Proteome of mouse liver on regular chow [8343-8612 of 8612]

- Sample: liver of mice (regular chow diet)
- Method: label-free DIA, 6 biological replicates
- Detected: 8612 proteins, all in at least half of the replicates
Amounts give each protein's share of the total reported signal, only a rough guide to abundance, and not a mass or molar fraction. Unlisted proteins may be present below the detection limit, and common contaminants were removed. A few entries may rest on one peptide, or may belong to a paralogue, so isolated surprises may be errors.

Actin filament-associated protein 1 (Afap1): 0.34 ppm, found in 3 of 6; Ectonucleoside triphosphate diphosphohydrolase 7 (Entpd7): 0.34 ppm, found in 5 of 6; CMRF35-like molecule 5 (Cd300ld): 0.33 ppm, found in 5 of 6; Armadillo repeat-containing protein 5 (Armc5): 0.33 ppm, found in 5 of 6; Microtubule-associated protein 1A (Map1a): 0.33 ppm, found in 3 of 6; Ras-specific guanine nucleotide-releasing factor RalGPS1 (Ralgps1): 0.33 ppm, found in 4 of 6; Angiomotin-like protein 2 (Amotl2): 0.33 ppm; Immunoglobulin superfamily member 5 (Igsf5): 0.33 ppm; Prolyl 3-hydroxylase 3 (P3h3): 0.33 ppm, found in 4 of 6; FLYWCH family member 2 (Flywch2): 0.33 ppm; Microtubule-associated serine/threonine-protein kinase 4 (Mast4): 0.33 ppm, found in 4 of 6; Forkhead box protein N3 (Foxn3): 0.33 ppm, found in 4 of 6; Zinc finger CCHC domain-containing protein 14 (Zcchc14): 0.33 ppm, found in 4 of 6; Telomeric repeat-binding factor 1 (Terf1): 0.33 ppm, found in 5 of 6; tRNA (cytosine(34)-C(5))-methyltransferase, mitochondrial (Nsun3): 0.33 ppm; Lysozyme C-1 (Lyz1): 0.33 ppm, found in 5 of 6; Ribitol-5-phosphate xylosyltransferase 1 (Rxylt1): 0.33 ppm, found in 4 of 6; Inactive rhomboid protein 1 (Rhbdf1): 0.33 ppm, found in 4 of 6; Histone acetyltransferase KAT5 (Kat5): 0.33 ppm, found in 3 of 6; Leptin receptor gene-related protein (Leprot): 0.32 ppm; Chromodomain Y-like protein (Cdyl): 0.32 ppm, found in 5 of 6.
ER membrane associated RNA degradation (Ermard): 0.32 ppm, found in 4 of 6; FERM domain-containing protein 4A (Frmd4a): 0.32 ppm, found in 3 of 6; UPF0561 protein C2orf68 homolog (Q149G0): 0.32 ppm, found in 3 of 6; Immunoglobulin-like domain-containing receptor 2 (Ildr2): 0.32 ppm, found in 3 of 6; Dual specificity phosphatase 16 (Dusp16): 0.32 ppm, found in 4 of 6; Metalloproteinase inhibitor 2 (Timp2): 0.32 ppm, found in 3 of 6; OTU domain-containing protein 5 (Otud5): 0.32 ppm; Enhancer of polycomb homolog 2 (Epc2): 0.32 ppm, found in 5 of 6; F-box only protein 25 (Fbxo25): 0.32 ppm, found in 5 of 6; Inactive tyrosine-protein kinase PRAG1 (Prag1): 0.31 ppm, found in 3 of 6; F-box/LRR-repeat protein 6 (Fbxl6): 0.31 ppm, found in 5 of 6; E3 ubiquitin-protein ligase SIAH1A (Siah1a): 0.31 ppm; Trafficking protein particle complex subunit 6A (Trappc6a): 0.31 ppm, found in 5 of 6; ATP-binding cassette sub-family C member 10 (Abcc10): 0.31 ppm; Protein Smaug homolog 1 (Samd4a): 0.31 ppm, found in 5 of 6; Neutral amino acid uniporter 4 (Slc36a4): 0.31 ppm; Fidgetin (Fign): 0.31 ppm, found in 3 of 6; Cilia- and flagella-associated protein 298 (Cfap298): 0.31 ppm, found in 4 of 6; Musculoskeletal embryonic nuclear protein 1 (Mustn1): 0.31 ppm; Lysine-specific demethylase 4B (Kdm4b): 0.31 ppm; Protein O-mannosyl-transferase TMTC4 (Tmtc4): 0.31 ppm, found in 5 of 6.
Regulator of G-protein signaling 3 (Rgs3): 0.31 ppm, found in 4 of 6; G1/S-specific cyclin-D1 (Ccnd1): 0.31 ppm, found in 3 of 6; Microtubule-associated serine/threonine-protein kinase 2 (Mast2): 0.31 ppm, found in 5 of 6; E3 ubiquitin-protein ligase pellino homolog 2 (Peli2): 0.31 ppm; RING finger protein 145 (Rnf145): 0.31 ppm, found in 5 of 6; tRNA wybutosine-synthesizing protein 2 homolog (Trmt12): 0.3 ppm, found in 4 of 6; TNF receptor-associated factor 4 (Traf4): 0.3 ppm, found in 4 of 6; Gigaxonin (Gan): 0.3 ppm, found in 4 of 6; Early estrogen-induced gene 1 protein (Eeig1): 0.3 ppm; Interferon-induced protein 44 (Ifi44): 0.3 ppm, found in 5 of 6; Magnesium transporter MRS2 homolog, mitochondrial (Mrs2): 0.3 ppm, found in 4 of 6; Nuclear receptor coactivator 7 (Ncoa7): 0.3 ppm, found in 5 of 6; Immunoglobulin heavy variable V8-5 (Ighv8-5): 0.3 ppm, found in 3 of 6; Proline-rich protein 5 (Prr5): 0.3 ppm, found in 3 of 6; Trafficking protein particle complex subunit 14 (Trappc14): 0.3 ppm, found in 4 of 6; Vimentin-type intermediate filament-associated coiled-coil protein (Vmac): 0.29 ppm, found in 3 of 6; Uncharacterized protein C11orf52 homolog (Q9D8L0): 0.29 ppm, found in 3 of 6; Major facilitator superfamily domain-containing protein 12 (Mfsd12): 0.29 ppm, found in 4 of 6; Oxysterol-binding protein-related protein 3 (Osbpl3): 0.29 ppm, found in 3 of 6; DnaJ homolog subfamily B member 5 (Dnajb5): 0.29 ppm, found in 3 of 6; HAUS augmin-like complex subunit 3 (Haus3): 0.29 ppm, found in 3 of 6.
Synapse defective 1, Rho GTPase, homolog 2 (C. elegans) (Syde2): 0.28 ppm, found in 3 of 6; F-box only protein 28 (Fbxo28): 0.28 ppm, found in 4 of 6; Immunoglobulin heavy variable 5-16 (Ighv5-16): 0.28 ppm, found in 3 of 6; Small integral membrane protein 11 (Smim11): 0.28 ppm, found in 5 of 6; PML-RARA-regulated adapter molecule 1 (Pram1): 0.28 ppm, found in 4 of 6; E3 ubiquitin-protein ligase Midline-1 (Mid1): 0.28 ppm, found in 3 of 6; Inhibitor of growth protein 2 (Ing2): 0.28 ppm, found in 5 of 6; HMG box transcription factor BBX (Bbx): 0.28 ppm, found in 3 of 6; BEN domain-containing protein 7 (Bend7): 0.28 ppm, found in 4 of 6; Peptidyl-prolyl cis-trans isomerase FKBP7 (Fkbp7): 0.28 ppm, found in 3 of 6; Phosphatidylinositol polyphosphate 5-phosphatase type IV (Inpp5e): 0.28 ppm, found in 4 of 6; Protein HID1 (Hid1): 0.27 ppm, found in 3 of 6; B-cell scaffold protein with ankyrin repeats (Bank1): 0.27 ppm, found in 3 of 6; Ceramide glucosyltransferase (Ugcg): 0.27 ppm, found in 3 of 6; Rho-related GTP-binding protein RhoJ (Rhoj): 0.27 ppm; Piezo-type mechanosensitive ion channel component 1 (Piezo1): 0.27 ppm, found in 3 of 6; Cytochrome P450, family 4, subfamily a, polypeptide 32 (Cyp4a32): 0.27 ppm; tRNA pseudouridine(38/39) synthase (Pus3): 0.27 ppm, found in 3 of 6; Caspase-12 (Casp12): 0.27 ppm, found in 3 of 6; MAP/microtubule affinity-regulating kinase 4 (Mark4): 0.27 ppm, found in 4 of 6; Trinucleotide repeat-containing gene 6A protein (Tnrc6a): 0.27 ppm.
BLOC-3 complex member HPS4 (Hps4): 0.27 ppm; Transmembrane protein 267 (Tmem267): 0.27 ppm, found in 5 of 6; Sentrin-specific protease 2 (Senp2): 0.27 ppm, found in 4 of 6; Mitogen-activated protein kinase 15 (Mapk15): 0.26 ppm, found in 3 of 6; CBY1-interacting BAR domain-containing protein 1 (Cibar1): 0.26 ppm, found in 5 of 6; Zinc finger protein 513 (Znf513): 0.26 ppm; Thrombospondin type-1 domain-containing protein 7A (Thsd7a): 0.26 ppm, found in 4 of 6; Centrosome-associated protein CEP250 (Cep250): 0.26 ppm, found in 4 of 6; Dolichyldiphosphatase 1 (Dolpp1): 0.26 ppm, found in 4 of 6; Neuralized-like protein 4 (Neurl4): 0.26 ppm, found in 3 of 6; Retinoic acid receptor RXR-gamma (Rxrg): 0.26 ppm, found in 4 of 6; Chloride intracellular channel protein 3 (Clic3): 0.26 ppm; Beta-1,4-galactosyltransferase 3 (B4galt3): 0.25 ppm, found in 4 of 6; Interferon-induced protein with tetratricopeptide repeats 3B (Ifit3b): 0.25 ppm, found in 3 of 6; NHS-like protein 2 (Nhsl2): 0.25 ppm, found in 5 of 6; Cartilage oligomeric matrix protein (Comp): 0.25 ppm, found in 5 of 6; Protein DGCR6 (Dgcr6): 0.25 ppm; Checkpoint protein HUS1 (Hus1): 0.25 ppm, found in 3 of 6; Magnesium transporter NIPA2 (Nipa2): 0.25 ppm, found in 4 of 6; FERM domain-containing protein 6 (Frmd6): 0.25 ppm, found in 4 of 6; Envoplakin (Evpl): 0.25 ppm, found in 4 of 6.
Protein S100-B (S100b): 0.24 ppm, found in 3 of 6; Syntaxin-binding protein 4 (Stxbp4): 0.24 ppm, found in 5 of 6; Coordinator of PRMT5 and differentiation stimulator (Coprs): 0.24 ppm, found in 5 of 6; Btk-PH-domain binding protein (Mllt1): 0.24 ppm, found in 3 of 6; Bcl-2-like protein 11 (Bcl2l11): 0.24 ppm, found in 3 of 6; Protein YIPF2 (Yipf2): 0.24 ppm; SH2B adapter protein 2 (Sh2b2): 0.24 ppm, found in 3 of 6; tRNA-queuosine alpha-mannosyltransferase (Gtdc1): 0.24 ppm, found in 3 of 6; Run domain Beclin-1-interacting and cysteine-rich domain-containing protein (Rubcn): 0.24 ppm; Trichohyalin (Tchh): 0.24 ppm, found in 3 of 6; Actin filament-associated protein 1-like 1 (Afap1l1): 0.24 ppm, found in 3 of 6; Protein phosphatase 1 regulatory subunit 35 (Ppp1r35): 0.24 ppm, found in 3 of 6; Taperin (Tprn): 0.24 ppm, found in 3 of 6; WD repeat-containing protein 76 (Wdr76): 0.23 ppm, found in 4 of 6; Homeodomain-interacting protein kinase 3 (Hipk3): 0.23 ppm, found in 4 of 6; Multiple epidermal growth factor-like domains protein 9 (Megf9): 0.23 ppm, found in 4 of 6; Chondroitin sulfate synthase 3 (Chsy3): 0.23 ppm, found in 3 of 6; PRAME like, X-linked 1 (Pramex1): 0.23 ppm, found in 4 of 6; G patch domain-containing protein 2-like (Gpatch2l): 0.23 ppm, found in 5 of 6; Wilms tumor protein 1-interacting protein (Wtip): 0.23 ppm, found in 4 of 6; Immunoglobulin kappa chain variable 15-103 (Igkv15-103): 0.23 ppm, found in 5 of 6.
Mitogen-activated protein kinase kinase kinase 1 (Map3k1): 0.22 ppm, found in 4 of 6; UBX domain-containing protein 2B (Ubxn2b): 0.22 ppm, found in 4 of 6; mRNA-decapping enzyme 1B (Dcp1b): 0.22 ppm, found in 4 of 6; Apoptosis-stimulating of p53 protein 1 (Ppp1r13b): 0.22 ppm; DNA mismatch repair protein Msh3 (Msh3): 0.22 ppm, found in 3 of 6; tRNA N(3)-cytidine methyltransferase METTL8, mitochondrial (Mettl8): 0.22 ppm, found in 3 of 6; Transmembrane protein 47 (Tmem47): 0.22 ppm, found in 4 of 6; TBC1 domain family, member 22B (Tbc1d22b): 0.22 ppm, found in 5 of 6; Kelch-like 5 (Klhl5): 0.22 ppm, found in 3 of 6; Condensin-2 complex subunit G2 (Ncapg2): 0.22 ppm, found in 4 of 6; Leptin receptor overlapping transcript-like 1 (Leprotl1): 0.22 ppm, found in 3 of 6; Cytohesin-2 (Cyth2): 0.22 ppm, found in 3 of 6; Zinc finger and BTB domain-containing protein 14 (Zbtb14): 0.21 ppm, found in 4 of 6; Tyrosine-protein kinase JAK3 (Jak3): 0.21 ppm, found in 3 of 6; Rho GTPase-activating protein 10 (Arhgap10): 0.21 ppm, found in 4 of 6; NF-kappa-B inhibitor epsilon (Nfkbie): 0.21 ppm, found in 4 of 6; Chromobox protein homolog 8 (Cbx8): 0.21 ppm, found in 4 of 6; Epithelial cell adhesion molecule (Epcam): 0.21 ppm, found in 3 of 6; Carboxypeptidase M (Cpm): 0.21 ppm, found in 3 of 6; Pleckstrin homology-like domain family A member 3 (Phlda3): 0.21 ppm, found in 3 of 6; Alkaline ceramidase 3 (Acer3): 0.21 ppm, found in 3 of 6.
Nuclear receptor ROR-gamma (Rorc): 0.21 ppm, found in 4 of 6; ADP-ribosylation factor-like protein 5A (Arl5a): 0.21 ppm, found in 5 of 6; Synaptotagmin-like protein 1 (Sytl1): 0.21 ppm, found in 4 of 6; Matrix-remodeling-associated protein 7 (Mxra7): 0.21 ppm, found in 5 of 6; Vascular endothelial growth factor A, long form (Vegfa): 0.2 ppm, found in 4 of 6; tRNA wybutosine-synthesizing protein 4 (Lcmt2): 0.2 ppm, found in 4 of 6; Inhibitor of growth protein 5 (Ing5): 0.2 ppm, found in 3 of 6; TGF-beta-activated kinase 1 and MAP3K7-binding protein 3 (Tab3): 0.2 ppm, found in 4 of 6; Zinc finger protein 597 (Zfp597): 0.2 ppm, found in 4 of 6; Alpha-hemoglobin-stabilizing protein (Ahsp): 0.2 ppm, found in 3 of 6; Zinc finger and BTB domain containing 40 (Zbtb40): 0.2 ppm; Round spermatid basic protein 1-like (Rsbn1l): 0.2 ppm, found in 3 of 6; Probable ubiquitin carboxyl-terminal hydrolase MINDY-4 (Mindy4): 0.19 ppm, found in 4 of 6; Transcription factor E2F3 (E2f3): 0.19 ppm, found in 5 of 6; Protein phosphatase 1 regulatory subunit 3G (Ppp1r3g): 0.19 ppm, found in 3 of 6; Calcium homeostasis modulator protein 6 (Calhm6): 0.19 ppm, found in 3 of 6; Zinc finger protein 217 (Zfp217): 0.19 ppm, found in 4 of 6; Protocadherin 7 (Pcdh7): 0.19 ppm, found in 3 of 6; Sesquipedalian-1 (Pheta1): 0.19 ppm, found in 3 of 6; Butyrophilin subfamily 1 member A1 (Btn1a1/Trim68): 0.19 ppm, found in 3 of 6; WD repeat-containing protein 54 (Wdr54): 0.19 ppm, found in 3 of 6.
GATA zinc finger domain-containing protein 1 (Gatad1): 0.19 ppm, found in 4 of 6; Proliferation marker protein Ki-67 (Mki67): 0.19 ppm, found in 4 of 6; Histone demethylase UTY (Uty): 0.19 ppm, found in 3 of 6; Protein TANC2 (Tanc2): 0.19 ppm, found in 3 of 6; Anaphase-promoting complex subunit 11 (Anapc11): 0.18 ppm, found in 4 of 6; Zinc finger matrin-type protein 3 (Zmat3): 0.18 ppm, found in 5 of 6; Zinc finger protein 740 (Znf740): 0.18 ppm, found in 4 of 6; Protein FAM167B (Fam167b): 0.18 ppm, found in 4 of 6; Actin filament-associated protein 1-like 2 (Afap1l2): 0.18 ppm, found in 3 of 6; Inositol-trisphosphate 3-kinase A (Itpka): 0.18 ppm, found in 4 of 6; Zinc finger and BTB domain-containing protein 22 (Zbtb22): 0.18 ppm, found in 4 of 6; Cyclin-Y-like protein 1 (Ccnyl1): 0.18 ppm, found in 3 of 6; Histone-lysine N-methyltransferase ASH1L (Ash1l): 0.18 ppm, found in 3 of 6; GTP-binding protein REM 1 (Rem1): 0.18 ppm, found in 3 of 6; SWI/SNF-related matrix-associated actin-dependent regulator of chromatin subfamily E member 1-related (Hmg20b): 0.18 ppm, found in 3 of 6; Netrin-3 (Ntn3): 0.17 ppm, found in 4 of 6; Alpha-actinin-3 (Actn3): 0.17 ppm, found in 3 of 6; Prickle planar cell polarity protein 3 (Prickle3): 0.17 ppm, found in 4 of 6; Collagen alpha-2(V) chain (Col5a2): 0.17 ppm, found in 5 of 6; Protein FAM117B (Fam117b): 0.17 ppm, found in 3 of 6; Carbohydrate sulfotransferase 7 (Chst7): 0.17 ppm, found in 3 of 6.
Homeobox protein TGIF1 (Tgif1): 0.16 ppm, found in 4 of 6; Zinc finger and BTB domain-containing protein 45 (Zbtb45): 0.16 ppm, found in 4 of 6; Lysine-specific demethylase 5B (Kdm5b): 0.16 ppm, found in 3 of 6; Lymphocyte antigen 96 (Ly96): 0.16 ppm, found in 4 of 6; E3 ubiquitin-protein ligase TRIM8 (Trim8): 0.16 ppm, found in 4 of 6; Centrosomal protein POC5 (Poc5): 0.16 ppm, found in 3 of 6; E3 ubiquitin-protein ligase RNF19A (Rnf19a): 0.16 ppm, found in 4 of 6; RE1-silencing transcription factor (Rest): 0.15 ppm, found in 4 of 6; C-C motif chemokine 6 (Ccl6): 0.15 ppm, found in 4 of 6; Inhibitor of growth protein 3 (Ing3): 0.15 ppm, found in 3 of 6; Major facilitator superfamily domain containing 4B5 (Mfsd4b4): 0.15 ppm, found in 3 of 6; Interleukin-17 receptor A (Il17ra): 0.15 ppm, found in 3 of 6; Immunoglobulin kappa variable 4-57 (Igkv4-57): 0.15 ppm, found in 3 of 6; Cilia- and flagella-associated protein 97 (Cfap97): 0.15 ppm, found in 4 of 6; Protein phosphatase 1M (Ppm1m): 0.15 ppm, found in 5 of 6; Tripartite motif-containing protein 30A (Trim30a): 0.14 ppm, found in 3 of 6; Atrophin-1 (Atn1): 0.14 ppm, found in 5 of 6; SLIT-ROBO Rho GTPase-activating protein 3 (Srgap3): 0.14 ppm, found in 4 of 6; Transcription factor SOX-13 (Sox13): 0.14 ppm, found in 5 of 6; Synapsin-1 (Syn1): 0.14 ppm, found in 3 of 6; HMG box domain containing 4 (Hmgxb4): 0.14 ppm, found in 3 of 6.
S-adenosylmethionine sensor upstream of mTORC1 (Samtor): 0.14 ppm, found in 3 of 6; Tetratricopeptide repeat protein 23 (Ttc23): 0.14 ppm, found in 3 of 6; RNA-binding E3 ubiquitin-protein ligase MEX3C (Mex3c): 0.13 ppm, found in 5 of 6; Hexosyltransferase (Chpf2): 0.13 ppm, found in 3 of 6; Monocarboxylate transporter 10 (Slc16a10): 0.13 ppm, found in 3 of 6; Non-histone chromosomal protein HMG-17 (Hmgn2): 0.13 ppm, found in 3 of 6; Coiled-coil domain-containing protein 107 (Ccdc107): 0.13 ppm, found in 3 of 6; Ubiquitin carboxyl-terminal hydrolase 1 (Usp1): 0.13 ppm, found in 3 of 6; Equilibrative nucleoside transporter 3 (Slc29a3): 0.13 ppm, found in 3 of 6; Zinc finger protein 276 (Znf276): 0.13 ppm, found in 3 of 6; Zinc finger protein 280D (Znf280d): 0.13 ppm, found in 5 of 6; Leucine-rich repeat serine/threonine-protein kinase 2 (Lrrk2): 0.13 ppm, found in 3 of 6; Transmembrane protein 94 (Tmem94): 0.12 ppm, found in 3 of 6; Sodium channel and clathrin linker 1 (Sclt1): 0.12 ppm, found in 3 of 6; Crystallin beta-gamma domain containing 2 (Crybg2): 0.12 ppm, found in 3 of 6; Ankyrin repeat domain-containing protein 26 (Ankrd26): 0.12 ppm, found in 4 of 6; Palmitoyltransferase ZDHHC18 (Zdhhc18): 0.12 ppm, found in 3 of 6; Serine/threonine-protein kinase Nek8 (Nek8): 0.12 ppm, found in 4 of 6; Matrix metalloproteinase-15 (Mmp15): 0.12 ppm, found in 3 of 6; Structure-specific endonuclease subunit EME2 (Eme2): 0.11 ppm, found in 3 of 6; ADP-ribosylation factor-like protein 2-binding protein (Arl2bp): 0.11 ppm, found in 3 of 6.
RIPOR family member 3 (Ripor3): 0.11 ppm, found in 3 of 6; G-protein coupled receptor 146 (Gpr146): 0.11 ppm, found in 3 of 6; Ras association domain-containing protein 4 (Rassf4): 0.11 ppm, found in 4 of 6; Intraflagellar transport protein 70A2 (Ift70a2): 0.11 ppm, found in 3 of 6; Intraflagellar transport-associated protein (Iftap): 0.11 ppm, found in 3 of 6; Immunoglobulin superfamily member 6 (Igsf6): 0.11 ppm, found in 3 of 6; Low-density lipoprotein receptor-related protein 10 (Lrp10): 0.11 ppm, found in 3 of 6; F-box only protein 2 (Fbxo2): 0.11 ppm, found in 3 of 6; LIX1-like protein (Lix1l): 0.1 ppm, found in 3 of 6; Transcription factor Sp4 (Sp4): 0.1 ppm, found in 3 of 6; Neurogranin (Nrgn): 0.1 ppm, found in 3 of 6; Osteopontin (Spp1): 0.099 ppm, found in 3 of 6; E3 ubiquitin-protein ligase MARCHF7 (Marchf7): 0.095 ppm, found in 3 of 6; Suppressor of fused homolog (Sufu): 0.095 ppm, found in 3 of 6; Cytoplasmic dynein 2 intermediate chain 1 (Dync2i1): 0.094 ppm, found in 3 of 6; Tumor necrosis factor receptor superfamily member 5 (Cd40): 0.094 ppm, found in 3 of 6; C-C motif chemokine 25 (Ccl25): 0.093 ppm, found in 3 of 6; Calsyntenin-3 (Clstn3): 0.092 ppm, found in 4 of 6; Toll-like receptor 8 (Tlr8): 0.088 ppm, found in 3 of 6; Zinc finger protein 260 (Znf260): 0.085 ppm, found in 4 of 6; Zinc finger protein 750 (Znf750): 0.083 ppm, found in 3 of 6.
Nucleoside diphosphate kinase, mitochondrial (Nme4): 0.077 ppm, found in 3 of 6; Lymphocyte antigen 6C2 (Ly6c2): 0.076 ppm, found in 3 of 6; RNA-binding protein MEX3D (Mex3d): 0.076 ppm, found in 3 of 6; Predicted gene 12258 (Gm12258): 0.074 ppm, found in 3 of 6; Ephrin-A1 (Efna1): 0.074 ppm, found in 4 of 6; Zinc finger protein 62 (Zfp62): 0.07 ppm, found in 3 of 6; Centriolar coiled-coil protein of 110 kDa (Ccp110): 0.067 ppm, found in 3 of 6; DET1 homolog (Det1): 0.064 ppm, found in 3 of 6; DNA topoisomerase 3-alpha (Top3a): 0.063 ppm, found in 3 of 6; Zinc finger protein 180 (Zfp180): 0.063 ppm, found in 3 of 6; CDC42 small effector protein 1 (Cdc42se1): 0.059 ppm, found in 3 of 6; Polyprenal reductase (Srd5a3): 0.059 ppm, found in 3 of 6; Polycomb group RING finger protein 6 (Pcgf6): 0.059 ppm, found in 3 of 6; Armadillo repeat-containing X-linked protein 2 (Armcx2): 0.058 ppm, found in 3 of 6; Protein FAM219A (Fam219a): 0.048 ppm, found in 3 of 6; Ephrin type-A receptor 3 (Epha3): 0.039 ppm, found in 3 of 6; Serine/threonine-protein kinase ICK (Cilk1): 0.037 ppm, found in 3 of 6; Transmembrane protein 51 (Tmem51): 0.028 ppm, found in 3 of 6.